IBA57 Iron-sulfur cluster assembly factor IBA57, mitochondrial, Saccharomyces cerevisiae

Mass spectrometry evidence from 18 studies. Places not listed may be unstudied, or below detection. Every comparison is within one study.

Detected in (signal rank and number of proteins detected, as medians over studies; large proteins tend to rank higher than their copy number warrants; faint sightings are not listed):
  cultured cells [no. 2300 of 3800 (14 studies, middle half 1900 to 2500)]

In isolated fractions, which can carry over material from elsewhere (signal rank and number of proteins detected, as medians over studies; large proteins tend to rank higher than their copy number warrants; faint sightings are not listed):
  cultured cells, mitochondria [no. 620 of 2800 (3 studies, 240 to 1200)]

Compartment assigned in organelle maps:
  mitochondrion [yeast cells]

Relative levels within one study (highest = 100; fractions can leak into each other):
  fractions of cultured cells: 3,000 g pellet 100, 1,000 g pellet 73, 6,000 g pellet 26

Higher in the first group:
  Zeocin vs untreated, in wild-type cells [chromatin fraction of alpha-factor G1-arrested Saccharomyces cerevisiae cells]: 1.4× (n=3)

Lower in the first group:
  nitrogen limitation (C/N 30) vs carbon limitation [Saccharomyces cerevisiae chemostat cultures at dilution rate 0.2 per hour]: 1.9× (n=2)
  nitrogen limitation (C/N 50) vs carbon limitation [Saccharomyces cerevisiae chemostat cultures at dilution rate 0.2 per hour]: 2.5× (n=2)
  nitrogen limitation (C/N 115) vs carbon limitation [Saccharomyces cerevisiae chemostat cultures at dilution rate 0.2 per hour]: 2.9× (n=2)
  37 °C vs 23 °C in wild type [mitochondria isolated from Saccharomyces cerevisiae YPH499 cells]: 1.9× (n=4)